CAMPLR22A2D_LOCUS2419 Genome assembly chromosome: II, Triticum aestivum

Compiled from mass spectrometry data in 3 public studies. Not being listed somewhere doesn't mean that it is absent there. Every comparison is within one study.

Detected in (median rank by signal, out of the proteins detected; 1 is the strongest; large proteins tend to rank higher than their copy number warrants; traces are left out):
- leaf | #480 of 4100 (1 study)
- root | #670 of 6100 (1 study)
- wheat flour | #570 of 1900 (1 study)
- sourdough bread (microbial community with Triticum aestivum) | #580 of 1800 (1 study)
- yeast bread (Triticum aestivum with Saccharomyces cerevisiae) | #540 of 1400 (1 study)
- sourdough (microbial community with Triticum aestivum) | #1600 of 2500 (1 study)

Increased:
- drought (20% PEG-6000, 8 days) vs control — leaves of hydroponically grown wheat seedlings (cultivar Leningradskaya 6) — 1.3-fold (n=3)